# Proteome of whole unstimulated saliva from healthy adult humans (rows 1–225 of 901)

Whole unstimulated saliva was collected in the morning from adult volunteers with no history of oral ulcers. Each subject fasted for at least 30 minutes, rinsed with water, and then spat continuously into a tube for five minutes. Samples were centrifuged to remove cells and debris, and the supernatants from many individuals were pooled before tryptic digestion and label-free mass spectrometry. These donors served as the healthy reference group in a study of recurrent aphthous stomatitis (canker sores).

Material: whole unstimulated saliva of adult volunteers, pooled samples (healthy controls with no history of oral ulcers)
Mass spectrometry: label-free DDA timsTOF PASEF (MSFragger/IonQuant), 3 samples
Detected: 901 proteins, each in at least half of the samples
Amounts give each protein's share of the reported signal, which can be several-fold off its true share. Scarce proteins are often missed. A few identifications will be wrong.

gene	abundance (%)
CST1	7
AMY1A	5.1
ALB	4.5
IGKC	4.4
IGHA1	3.1
PIGR	2.8
IGLC2	2.7
PIP	2.7
IGHA2	2.4
PRH1	2.3
DMBT1	2
MUC5B	1.9
CST4	1.8
JCHAIN	1.7
AZGP1	1.4
CA6	1.3
PRB1	1.3
ACTB	1.3
IGLL5	1
S100A8	0.93
DEFA3	0.92
IGHG1	0.92
PRB4	0.91
S100A9	0.89
CST5	0.76
PRB3	0.76
LCN1	0.71
IGKV3-20	0.67
IGHV3-7	0.66
IGHV3-30	0.65
TXN	0.65
IGKV2-28	0.64
FABP5	0.57
IGLV1-40	0.56
CST3	0.56
IGLV1-51	0.54
HP	0.52
IGLV1-44	0.51
IGHG4	0.51
CRISP3	0.48
IGHG2	0.47
LTF	0.46
BPIFB2	0.46
TF	0.45
MUC7	0.43
IGHV3-21	0.43
B2M	0.41
IGHM	0.39
CST2	0.38
KLK1	0.38
LYZ	0.35
LPO	0.35
TCN1	0.34
GAPDH	0.33
IGKV3-11	0.33
SMR3B	0.32
GSTP1	0.32
CTSG	0.32
TMSB4X	0.31
IGHV3-66	0.31
IGHV1-69D	0.3
BPIFA2	0.3
ACTC1	0.3
ZG16B	0.29
LEG1	0.29
PPIA	0.29
IGKV4-1	0.27
TFF3	0.27
KRT5	0.26
IGHV3-11	0.25
IGKV3D-15	0.25
IGHV3-15	0.24
PFN1	0.23
ENO1	0.23
PRB2	0.23
SFN	0.23
IGHV1-18	0.22
HBA1	0.22
CSTB	0.22
DSC2	0.22
A2ML1	0.21
ANXA1	0.21
IGKV2-30	0.2
SERPINB3	0.2
TKT	0.2
FGB	0.2
HBB	0.2
APOA1	0.19
CRNN	0.19
IGLV3-21	0.18
IL1RN	0.18
IGHV3-9	0.18
ACTG1	0.18
STATH	0.17
DEFA1	0.17
PGK1	0.17
YWHAZ	0.17
PGD	0.17
SLPI	0.16
SERPINA1	0.16
HPX	0.16
SYN1	0.16
ALDOA	0.16
SERPINB1	0.16
TPI1	0.16
GC	0.15
IGLV3-10	0.15
IGKV1-39	0.15
IGHV5-51	0.15
A2M	0.15
PRTN3	0.15
KRT13	0.15
IGLL1	0.14
HSPA1A	0.13
MIF	0.13
HSPB1	0.13
GPI	0.13
DSG3	0.13
CLU	0.13
C3	0.13
ORM1	0.12
NUCB2	0.12
LYPD3	0.12
TALDO1	0.12
KRT4	0.12
SPRR1A	0.12
DSG1	0.12
PKM	0.12
S100A7	0.12
LGALS3BP	0.12
BPIFB1	0.11
IGKV2-24	0.11
IGHV3-74	0.11
KRT1	0.11
TPM4	0.11
GSN	0.1
HYOU1	0.1
P4HB	0.1
IGKJ1	0.1
LCP1	0.099
LCN2	0.098
IGLV6-57	0.097
SH3BGRL3	0.096
IGHV4-34	0.095
FGG	0.094
SPARCL1	0.094
SPRR1B	0.093
PEBP1	0.093
SPRR2E	0.093
S100A12	0.093
FCGBP	0.089
KRT6A	0.089
PSAP	0.087
CP	0.086
IGKV1-5	0.083
CFL1	0.08
S100A11	0.08
IGLV3-19	0.08
HSPA8	0.079
PGAM1	0.076
CTSD	0.076
HTN1	0.075
TIMP1	0.074
A1BG	0.073
ARHGDIB	0.073
FGA	0.073
FAM25A	0.072
ALDOC	0.071
LDHA	0.069
SPRR3	0.069
AMY2B	0.068
TGM3	0.067
H2AC11	0.067
KRT16	0.066
GRN	0.065
HSPA5	0.065
KRT9	0.064
WFDC2	0.064
LACRT	0.063
AZU1	0.063
IGHG3	0.063
CAP1	0.062
CALML3	0.062
TAGLN2	0.062
SERPINB5	0.062
MPO	0.061
IGHV7-4-1	0.061
RNASE4	0.061
PRDX5	0.06
AHSG	0.059
IGKV2-29	0.057
IGKV6D-21	0.057
MDH1	0.057
CORO1A	0.056
IGLV2-14	0.056
ALDH3A1	0.055
CRABP2	0.055
CD14	0.055
IGLV7-46	0.055
MMP9	0.054
NME2	0.052
IGLV10-54	0.052
IGHV5-10-1	0.052
TTR	0.052
S100A4	0.052
FAM3D	0.052
IGHV2-70D	0.052
IGLV2-8	0.051
SOD1	0.051
SERPINB13	0.051
H2BC12	0.051
IL36A	0.05
EZR	0.05
KLK11	0.05
VIM	0.05
APOA2	0.05
YWHAE	0.049
FOLR1	0.049
RNASET2	0.049
SPINK5	0.049
CTSB	0.049
H2AC20	0.049
PRR4	0.048
PRDX6	0.048
LTA4H	0.048

Values are each protein's share of the total measured intensity in the sample, not absolute amounts. Each of the three replicates is a pool of saliva from 11 healthy donors, not a single individual.